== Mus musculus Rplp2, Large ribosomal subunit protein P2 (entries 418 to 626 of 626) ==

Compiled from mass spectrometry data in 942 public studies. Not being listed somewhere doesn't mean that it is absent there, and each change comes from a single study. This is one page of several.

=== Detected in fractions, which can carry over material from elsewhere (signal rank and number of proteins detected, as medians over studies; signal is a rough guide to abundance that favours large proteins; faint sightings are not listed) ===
* primary neurons, culture medium: no. 95 of 470 (1 study)
* embryonic stem cells, nucleus: no. 290 of 4200 (3 studies, 20 to 460)
* embryonic fibroblasts, culture medium: no. 220 of 2300 (2 studies, 140 to 290)
* pancreatic cancer cells, culture medium: no. 250 of 2800 (1 study)
* bone marrow neutrophils, neutrophil extracellular traps: no. 320 of 4600 (1 study)
* brain, pericentric heterochromatin: no. 260 of 2800 (1 study)
* Engelbreth-Holm-Swarm sarcoma, extracellular matrix: no. 200 of 1600 (1 study)
* bone marrow neutrophils, neutrophil extracellular traps (Mus musculus with SFTS virus): no. 310 of 4200 (1 study)
* MIN6 cells, culture medium: no. 160 of 1100 (1 study)
* retina photoreceptor segments, photoreceptor segments: no. 280 of 3000 (1 study)
* brain, peptide fraction (molecular weight cut-off filtrate): no. 130 of 630 (1 study)
* liver, cytoplasm: no. 410 of 6600 (1 study)
* sciatic nerve, myelin: no. 160 of 1000 (1 study)
* SCLC cells, extracellular vesicles: no. 240 of 2300 (1 study)
* hippocampus, synaptosomes: no. 290 of 3000 (3 studies, 140 to 680)
* Melan-a cells, culture medium: no. 150 of 850 (1 study)
* mouse embryonic fibroblasts, extracellular vesicles: no. 100 of 380 (1 study)
* bronchoalveolar lavage fluid, extracellular vesicles: no. 97 of 330 (1 study)
* 9091 pancreatic cancer cells, culture medium: no. 280 of 2700 (1 study)
* testis, 80S ribosomes: no. 200 of 1400 (1 study)
* induced regulatory T cells, cell surface: no. 270 of 2400 (1 study)
* MH-S cells, extracellular vesicles: no. 370 of 4300 (1 study)
* heart, decellularized extracellular matrix: no. 300 of 2600 (1 study)
* lung, insoluble fraction: no. 260 of 2000 (1 study)
* embryonic tissues, ribosomes: no. 140 of 570 (1 study)
* brown adipocytes, mitochondria: no. 340 of 3200 (1 study)
* hippocampus, soluble fraction: no. 240 of 1500 (1 study)
* liver, mitochondria: no. 280 of 1900 (6 studies, 180 to 480)
* 8661 pancreatic cancer cells, culture medium: no. 340 of 2600 (1 study)
* heart, membranes: no. 410 of 3800 (2 studies, 230 to 590)
* skeletal muscle, myofibrillar fraction: no. 220 of 1100 (1 study)
* intestinal organoids, mitochondria: no. 360 of 2700 (1 study)
* brain, synaptic vesicles: no. 390 of 3100 (1 study)
* mesothelial cells, membranes: no. 540 of 6000 (1 study)
* 3T3-J2 fibroblasts, culture medium: no. 230 of 1100 (1 study)
* 4T1 cells, extracellular vesicles: no. 240 of 1100 (1 study)
* embryonic stem cells, nuclear extract: no. 410 of 3200 (2 studies, 350 to 470)
* retina outer nuclear layer, outer nuclear layer: no. 400 of 3200 (1 study)
* embryonic stem cells, ribosome-associated proteins: no. 200 of 730 (1 study)
* macrophages, ribosomes: no. 280 of 1400 (1 study)
* placenta, extracellular vesicles: no. 260 of 1200 (1 study)
* skeletal muscle, soluble fraction: no. 430 of 3100 (1 study)
* fibroblasts, culture medium: no. 340 of 1900 (2 studies, 140 to 550)
* heart, mitochondria: no. 330 of 1700 (1 study)
* brain, mitochondria: no. 390 of 2400 (1 study)
* embryonic fibroblasts, chromatin gradient fraction 4: no. 350 of 1900 (1 study)
* skeletal muscle, insoluble fraction: no. 350 of 1800 (1 study)
* RAW264.7 cells, phagosomes: no. 440 of 2800 (1 study)
* lung, soluble fraction: no. 360 of 1900 (1 study)
* brain endothelial cells, culture medium: no. 390 of 2000 (1 study)
* cytotoxic T cells, culture medium: no. 280 of 1000 (1 study)
* C2C12 myotubes, culture medium: no. 310 of 1200 (1 study)
* brown adipose tissue, mitochondria: no. 580 of 4300 (1 study)
* embryonic fibroblasts, chromatin gradient fraction 3: no. 300 of 990 (1 study)
* dermal fibroblasts, culture medium: no. 320 of 1100 (2 studies, 100 to 540)
* hepatocytes, culture medium: no. 360 of 1400 (1 study)
* liver, pericentric heterochromatin: no. 470 of 2100 (1 study)
* liver, extracellular vesicles: no. 370 of 1400 (1 study)
* cultured cancer cell lines, extracellular vesicles: no. 380 of 1400 (1 study)
* bone marrow-derived macrophages, phagosomes: no. 470 of 2100 (1 study)
* brain endothelial cells, extracellular vesicles: no. 730 of 4900 (1 study)
* pancreas, extracellular matrix-enriched fraction: no. 360 of 1200 (1 study)
* primary hepatocytes, insoluble fraction: no. 490 of 2200 (1 study)
* GT1-7 cells, light organelle pellet: no. 630 of 3500 (1 study)
* B16-F10 cells, extracellular vesicles: no. 420 of 1500 (1 study)
* spinal cord, insoluble fraction: no. 690 of 3800 (1 study)
* GT1-7 cells, mitochondria: no. 660 of 3400 (1 study)
* cerebral cortex, synaptoneurosomes: no. 600 of 2300 (1 study)
* embryonic fibroblasts, membranes: no. 760 of 3700 (1 study)
* pachytene/diplotene/diakinesis spermatocytes, chromatin: no. 570 of 2000 (1 study)
* cortical neuron neurites, neurites: no. 880 of 4500 (1 study)
* forebrain excitatory neurons, nucleus: no. 620 of 2100 (1 study)
* tail tendon, soluble fraction: no. 710 of 2600 (1 study)
* cortical cultures, culture medium (Mus musculus with Human alphaherpesvirus 1): no. 730 of 2600 (1 study)
* hippocampus, P2 membrane fraction: no. 780 of 2900 (1 study)
* cortical cultures, culture medium: no. 740 of 2500 (1 study)
* liver, extracellular matrix: no. 840 of 2800 (1 study)
* brain, synaptoneurosomes: no. 1200 of 4300 (1 study)
* pluripotent stem cells, chromatin: no. 1500 of 5600 (1 study)
* striatum, synaptosomes: no. 2000 of 7800 (1 study)

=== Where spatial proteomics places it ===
* ribosome: kidney, liver, tibialis anterior muscle

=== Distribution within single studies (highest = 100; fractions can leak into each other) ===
* blastocyst 100, morula 27, 8-cell embryo 9, germinal vesicle oocytes 9, down to 2-cell embryo 5
* liver 100, kidney 58, brain 42
* intestinal crypt (Paneth cell-enriched) 100, intestinal villus 42, intestinal smooth muscle 20
* thymus 100, spleen 86, kidney 38, lung 37
* blastocyst 100, morula 47, 8-cell embryo 24, MII oocytes 21, down to late 1-cell embryo 13
* brain nucleus 100, liver nucleus 43, brain pericentric heterochromatin 32, liver pericentric heterochromatin 10
* BV-2 cells 100, cultured microglia 36, microglia 19
* liver 100, kidney 50, brain 30
* liver 100, small intestine 55, kidney 53, stomach 34, down to bone marrow 5
* paw skin 100, dorsal root ganglion 84, sciatic nerve 34, dorsal spinal cord 29
* fractions of neural stem cells: cytosol 100, whole 51, nucleus 12
* fractions of 4T1 cells: 2800 g pellet 100, large extracellular vesicles 45, small extracellular vesicles 37, blebbisomes 37, down to motile vesicles 8

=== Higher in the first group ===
* activated vs naive [primary B cells from mouse lymph nodes]: 5.8× (n=3)
* anti-CD40 (40 h) vs naive [B cells purified from lymph nodes of adult C57BL/6 mice]: 1.7× (n=3)
* anti-CD40 + IL-4 (40 h) vs naive [B cells purified from lymph nodes of adult C57BL/6 mice]: 2.3× (n=3)
* anti-IgM (40 h) vs naive [B cells purified from lymph nodes of adult C57BL/6 mice]: 3.3× (n=3)
* anti-IgM + anti-CD40 (40 h) vs naive [B cells purified from lymph nodes of adult C57BL/6 mice]: 3.8× (n=3); this study has 2 more such comparisons
* blastocyst vs full-grown oocyte [blastocysts from C57BL/6J female x PWK/PhJ male mice, cultured in vitro from 8-cell embryos vs full-grown oocytes of C57BL/6J female mice]: 5× (n=2)
* cold (6 °C) for 7 days vs thermoneutrality (30 °C) [crude mitochondrial fraction from brown adipose tissue of adult mice]: 1.8× (n=3)
* neonatal vs normal-hearing adult [cochleae of male BALB/c mice vs cochleae of adult male BALB/c mice]: 3.2× (n=3)
* lysolecithin lesion at 7 dpi vs no injection [corpus callosum of mice]: 2.9× (n=4)
* lysolecithin lesion at 14 dpi vs no injection [corpus callosum of mice]: 2.3× (n=5)
* CYLD-deficient vs wild-type, day 3 of reprogramming [mouse embryonic fibroblasts and early iPSC colonies during reprogramming with Yamanaka factors]: 1.7× (n=3)
* CYLD-deficient vs wild-type, day 4 of reprogramming [mouse embryonic fibroblasts and early iPSC colonies during reprogramming with Yamanaka factors]: 2.1× (n=3)
* 48 h of epiblast-like cell induction vs untreated [mouse embryonic stem cells (E14TG2a) differentiated towards epiblast-like cells]: 1.5× (n=4)
* 8 weeks high-fat diet vs 8 weeks regular chow [epididymal visceral white adipose tissue of mice]: 1.7× (n=5)
* 4 weeks high-fat diet then 4 weeks chow vs 8 weeks regular chow [epididymal visceral white adipose tissue of mice]: 1.7× (n=5)
* RDEB vs wild type, 10 weeks old [forepaws of mice]: 2.4× (n=3)
* 120 h vs 0 h [mouse embryonic stem cell-derived gastruloids]: 1.6× (n=3)
* medium from Atg7 knockout adipocytes vs medium from wild type adipocytes, both on high-fat diet [medium conditioned for 24 h by gonadal white adipose tissue adipocytes from high-fat-diet-fed mice]: 1.6× (n=4)
* Ssbp1 knockout vs control [ultrapure mitochondria isolated from hearts of 17-week-old mice]: 1.6× (n=5)
* heterozygous Chchd10 mutant knock-in vs wild type [heart tissue of mice]: 1.6× (n=4)
* AAV wild-type Rbm20 vs PBS, in wild-type mice [hearts of mice]: 1.3× (n=4)
* LPS (6 h) vs untreated [immortalized mouse macrophages (wild type)]: 3.1× (n=3)
* LPS (24 h) vs untreated [immortalized mouse macrophages (wild type)]: 2.4× (n=3)
* LPS (6 h) vs untreated, in MARCKS knockout cells [immortalized mouse macrophages with CRISPR MARCKS knockout]: 3.2× (n=3)
* LPS (24 h) vs untreated, in MARCKS knockout cells [immortalized mouse macrophages with CRISPR MARCKS knockout]: 2.2× (n=3)
* wild-type Citrobacter rodentium infection vs uninfected [intestinal epithelial cells isolated from the colon of mice]: 1.6× (n=2)
* DEN-induced tumor vs saline-treated liver [mitochondria isolated from liver of adult C3H/HeJ mice]: 1.8× (n=8)
* DEN-induced tumor vs nontumor tissue of DEN-treated mice [mitochondria isolated from liver of adult C3H/HeJ mice]: 1.7× (n=9)
* SEKI melanoma xenograft cachexia vs tumour-free controls, females [liver of BALB/c nude mice]: 1.3× (n=2)
* MYC-driven hepatocellular carcinoma (MYC on) vs normal liver (MYC off) [liver of LAP-tTA/tetO-MYC mice]: 1.7× (n=9)
* p62 T352A knock-in vs p62 wild type, both with hepatocyte Atg7 knockout [cytoplasmic fraction of livers from 3-month-old C57BL/6 mice]: 1.5×
* Nedd4-2 conditional knockout vs control, both on vehicle food [lungs of adult mice with doxycycline-inducible Nedd4-2 deletion in lung epithelial cells and littermate controls]: 1.8× (n=8)
* alectinib vs DMSO [mouse lung tumor-derived cells expressing Eml4-Alk variant 1]: 3.6× (n=4)
* IL-4 vs untreated [cultured primary mouse mast cells]: 1.6× (n=4)
* 4F mini-oocytes (day 21) vs in vivo fully grown oocytes [oocyte-like cells (mini-oocytes) induced in culture from mouse embryonic stem cells vs fully grown oocytes collected from ovaries of mice]: 1.9× (n=3)
* 8F mini-oocytes (day 21) vs in vivo fully grown oocytes [oocyte-like cells (mini-oocytes) induced in culture from mouse embryonic stem cells vs fully grown oocytes collected from ovaries of mice]: 1.9× (n=3)
* morula vs 8-cell embryo [mouse oocytes and pre-implantation embryos, zona pellucida removed]: 2.8× (n=2)
* morula vs 8-cell embryo [mouse oocytes and preimplantation embryos]: 1.9× (n=3)
* 24 h activation with anti-CD3/CD28 vs resting, young mice [naive CD4+ T cells purified from spleens of mice]: 2× (n=3)
* valinomycin vs vehicle [mouse NIH-3T3 fibroblasts]: 1.6× (n=3)
* cycloheximide vs control [mouse NIH/3T3 fibroblasts]: 1.7× (n=4)
* IFN-γ activation vs resting [phagosomes isolated from RAW264.7 mouse macrophages]: 6.3× (n=3)
* Mycobacterium abscessus infection vs uninfected [microvesicles isolated from culture medium of mouse RAW 264.7 macrophages]: 1.7× (n=3)
* Pkp2 conditional knockout vs control [right ventricle of mice]: 1.7× (n=5)
* activated (CD11a-positive) vs control (CD11a-negative) CD4+ T cells, in P2rx7 knockout mice [flow-sorted splenic CD4+ T cells from Plasmodium chabaudi-infected mice at day 6 of infection]: 1.6× (n=3)
* corneal abrasion (18 h) vs basal, in Pax6+/+ mice [tears of adult male mice]: 1.6× (n=5)

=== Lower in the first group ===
* obese vs lean mice, ultracentrifugation-isolated AdEVs [adipocyte-derived extracellular vesicles from epididymal white adipose tissue of male C57BL/6J mice, isolated by ultracentrifugation]: 1.9× (n=4)
* day 17 vs day 11 [amniotic fluid of mouse fetuses]: 4× (n=3)
* MYCi361 vs untreated, both activated [primary B cells from mouse lymph nodes]: 1.9× (n=3)
* 4 weeks vs 1 week of age [brain of C57BL/6J mice]: 1.8× (n=9)
* 3 months vs 1 month old, wild type [crude synaptic vesicle fraction from brains of mice]: 1.7× (n=3)
* 12 weeks high-fat diet vs chow diet, in wild type [brown adipose tissue of mice]: 1.5× (n=4)
* FOXK1 overexpression vs empty vector, both activated with CD3/CD28 for 48 h [primary CD4+ T cells from mice transduced with a Foxk1 vector vs primary CD4+ T cells from mice transduced with an empty vector]: 2× (n=4)
* CD3/CD28 activation for 48 h vs non-stimulated, empty vector [primary CD4+ T cells from mice transduced with an empty vector]: 1.9× (n=4)
* wild-type C. rodentium-attached cells (6 dpi) vs uninfected [EpCAM+ colonic epithelial cells sorted from distal colon of C57BL/6 mice]: 1.7× (n=3)
* CRM12 C. rodentium-attached cells (6 dpi) vs uninfected [EpCAM+ colonic epithelial cells sorted from distal colon of C57BL/6 mice]: 1.9× (n=3)
* C. rodentium-attached vs non-attached cells, wild-type infection at 6 dpi [EpCAM+ colonic epithelial cells sorted from distal colon of C57BL/6 mice]: 1.7× (n=3)
* C. rodentium-attached vs non-attached cells, CRM12 infection at 6 dpi [EpCAM+ colonic epithelial cells sorted from distal colon of C57BL/6 mice]: 2.2× (n=3)
* ZNG1 mutant vs wild type, both with Beng50 [cultured mouse cells with mutant ZNG1 vs cultured mouse cells with wild-type ZNG1]: 3.6× (n=4)
* day 3 vs day 0 of reprogramming, CYLD-deficient [mouse embryonic fibroblasts and early iPSC colonies during reprogramming with Yamanaka factors]: 1.8× (n=3)
* RAPIDASH eluate vs sucrose cushion pellet [ribosome-associated proteins enriched by RAPIDASH from mouse E14 embryonic stem cells vs ribosome-containing sucrose cushion pellet from mouse E14 embryonic stem cells]: 2.8× (n=3)
* day 4 neutrophils vs day 0 progenitors, control cells [neutrophils differentiated from mouse Hoxb8 cells for 4 days vs mouse Hoxb8 cell-derived progenitors, before differentiation]: 2× (n=3)
* differentiated enterocyte-like state (Wnt inhibition with IWP-2) vs crypt-like state (Wnt stimulation with CHIR99021) [culture medium of mini-gut organoids grown from mouse Lgr5+ intestinal stem cells]: 2× (n=2)
* AEP knockout vs wild type [kidney lysosomal fractions of mice]: 2.2× (n=3)
* late 1-cell embryo vs MII oocyte [mouse oocytes and preimplantation embryos]: 1.5× (n=3)
* postnatal day 30 vs postnatal day 1, wild type [whole lenses of postnatal day 30 C57BL/6J mice vs whole lenses of postnatal day 1 C57BL/6J mice]: 1.7× (n=3)
* Western diet with sugar water vs low-fat control diet [liver of adult male B6129SF1/J mice]: 2.3× (n=10)
* hepatocyte-specific Atg7 knockout vs control [cytoplasmic fraction of livers from 3-month-old C57BL/6 mice]: 1.5×
* pirfenidone vs vehicle in Nedd4-2 conditional knockout mice [lungs of adult mice with doxycycline-inducible Nedd4-2 deletion in lung epithelial cells and littermate controls]: 1.5× (n=8)
* day 21 vs day 7 of osteogenic differentiation [matrix vesicles isolated from extracellular matrix of MC3T3-E1 mouse osteoblast cultures]: 3× (n=3)
* 24 h 2D culture of primary hepatocytes vs whole liver [primary hepatocytes isolated from liver of adult male C57BL/6NTac mice and 2D-cultured vs liver of adult male C57BL/6NTac mice]: 2.2× (n=8)
* repeated LPS stimulation (LPS-tolerant) vs single LPS stimulation [serum-free culture medium (secretome) of mouse RAW264.7 macrophages]: 3.9× (n=4)
* Maea conditional knockout (Vav1-Cre) vs wild type [sorted blood reticulocytes of mice]: 1.3× (n=2)
* old (20 months) vs young (3 months) [right ventricle of male C57BL/6J mice]: 1.6× (n=5)
* zileuton vs vehicle gel, both with imiquimod [back skin of adult mice]: 1.8× (n=6)
* 4 weeks vs 1 week of age [spleen of C57BL/6J mice]: 1.5× (n=10)

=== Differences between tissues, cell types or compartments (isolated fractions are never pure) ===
* MoVes vs small EVs [extracellular vesicles from mouse 4T1 breast cancer cells]: 3.9× lower (n=3)
* MoVes vs large EVs [extracellular vesicles from mouse 4T1 breast cancer cells]: 6.2× lower (n=3)
* MDVs vs parental mitochondria, PINK1 wild-type [Mus musculus brain]: 3× higher (n=3)
* MDVs vs parental mitochondria, PINK1 knockout [Mus musculus brain]: 2.6× higher (n=3)
* isolated brain endothelial cells vs full brain tissue [Mus musculus]: 1.7× higher (n=4)
* GFP-positive interneurons vs GFP-negative cells, both from sham mice [Mus musculus]: 2.2× higher (n=6)
* GFP-positive interneurons vs GFP-negative cells, both sham [Mus musculus]: 1.8× higher (n=6)
* dorsal spinal cord vs dorsal root ganglia [Mus musculus]: 2.9× lower (n=6)
* crypt region (Paneth cell-enriched) vs villi [laser-capture microdissected regions of mouse small intestine]: 2.3× higher (n=3)
* crypt region (Paneth cell-enriched) vs smooth muscle [laser-capture microdissected regions of mouse small intestine]: 5.2× higher (n=3)
* kidney vs brain [Mus musculus]: 1.6× higher (n=2)
* kidney vs liver, ZT4 [Mus musculus nuclear extract]: 1.6× lower (n=3)
* kidney vs liver, ZT7 [Mus musculus nuclear extract]: 1.9× lower (n=3)
* kidney vs liver, ZT10 [Mus musculus nuclear extract]: 3× lower (n=3)
* liver vs kidney [Mus musculus]: 1.3× higher (n=4)
* liver vs brain [Mus musculus]: 2.4× higher (n=2)
* liver vs brain [Mus musculus]: 3.3× higher (n=2)
* lung vs liver [Mus musculus membranes]: 2.5× lower (n=3)
* lung vs liver, ZT7 [Mus musculus nuclear extract]: 3.1× lower (n=3)
* nucleus vs whole cell input [mouse neural stem cells]: 3.8× lower (n=4)
* nucleus vs cytosol [mouse neural stem cells]: 7.2× lower (n=4)
* pDC vs cDC2 [Mus musculus]: 9.6× higher (n=4)
* preCFU-E vs preMegE, both wild type [Mus musculus]: 1.5× higher (n=3)
* outer nuclear layer vs photoreceptor segments, in control mice [Mus musculus]: 1.7× lower (n=6)
* TIS vs parental cell lysate [Mus musculus T-cell blasts]: 7.3× lower (n=3)
* exosomes vs parental cell lysate [Mus musculus T-cell blasts]: 110× lower (n=3)
* TIS vs parental cell lysate [Mus musculus T-cell blasts]: 150× lower (n=3)
* exosomes vs parental cell lysate [Mus musculus T-cell blasts]: 7.9× lower (n=3)

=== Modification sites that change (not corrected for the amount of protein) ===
* S105 phosphorylation (P99027): MEK inhibitor vs DMSO [mouse Ba/F3 pro-B cells expressing JAK2 V617F]: 4.6× higher (n=4)
* S105 phosphorylation (P99027): Ybx1 shRNA knockdown vs non-targeting shRNA [mouse Ba/F3 pro-B cells expressing JAK2 V617F]: 1.9× higher (n=4)
* S105 phosphorylation (P99027): etoposide (0.5 µM, 4 h) vs untreated [mouse embryonic stem cells grown in SILAC medium]: 2× higher (n=2)
* S16 phosphorylation (P99027): JAK2 V617F vs wild-type JAK2, both untreated [mouse Ba/F3 pro-B cells expressing JAK2]: 2.8× higher (n=4)
* S16 phosphorylation (P99027): EPO vs untreated, wild-type JAK2 [mouse Ba/F3 pro-B cells expressing JAK2]: 2.5× higher (n=4)
* S79 phosphorylation (P99027): JAK2 V617F vs wild-type JAK2, both untreated [mouse Ba/F3 pro-B cells expressing JAK2]: 1.8× higher (n=4)
* S79 phosphorylation (P99027): ruxolitinib and EPO vs EPO alone, wild-type JAK2 [mouse Ba/F3 pro-B cells expressing JAK2]: 2× lower (n=4)
* S79 phosphorylation (P99027): quizartinib (24 h) vs untreated [mouse Ba/F3 cells expressing FLT3-ITD with the insertion in the juxtamembrane domain]: 2.4× lower (n=4)
* S79 phosphorylation (P99027): pilocarpine-induced status epilepticus vs mock treatment, both 24 h after, diazepam given to both [hippocampus of adult male C57BL/6N mice]: 1.5× higher (n=4)
* S86 phosphorylation (P99027): 32 °C vs 37 °C, both in 350 mOsm/l medium [quiescent primary lung fibroblasts from mice, grown to confluence in culture]: 1.3× lower (n=2)
* S86 phosphorylation (P99027): day 3 vs day 1 after plating, Erk1 R84H [mouse NIH3T3 cell clones stably expressing human Erk1]: 2.3× higher (n=3)
* S86 phosphorylation (P99027): BVD-523 vs no inhibitor, Erk1 R84S, day 3 [mouse NIH3T3 cell clones stably expressing human Erk1]: 2.8× higher (n=3)